Cer 18:0;O3/24:0;O

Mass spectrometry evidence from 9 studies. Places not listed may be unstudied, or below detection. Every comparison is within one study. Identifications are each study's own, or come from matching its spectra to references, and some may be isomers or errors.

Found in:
Angus cells (Canis lupus familiaris); 1 study
CMT27 cells (Canis lupus familiaris); 1 study
Kinsey cells (Canis lupus familiaris); 1 study
skeletal muscle (Danio rerio); 1 study
latex (Hevea brasiliensis); 1 study
latex (Hevea guianensis); 1 study
latex (Hevea pauciflora); 1 study
latex (Hevea spruceana); 1 study
subcutaneous adipose tissue (Homo sapiens); 1 study
visceral adipose tissue (Homo sapiens); 1 study
bone (Homo sapiens); 1 study
aortic valve (Homo sapiens); 1 study
MIA PaCa-2 cells (Homo sapiens); 1 study
ear skin (Mus musculus); 1 study

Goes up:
plasma of female mice with experimental autoimmune encephalomyelitis | lauric acid-rich diet vs normal chow, both with vehicle | 1.7x (n=9)
ear skin of mice at 10 weeks of age | Spade vs wild type at 10 weeks | 6.9x (n=3)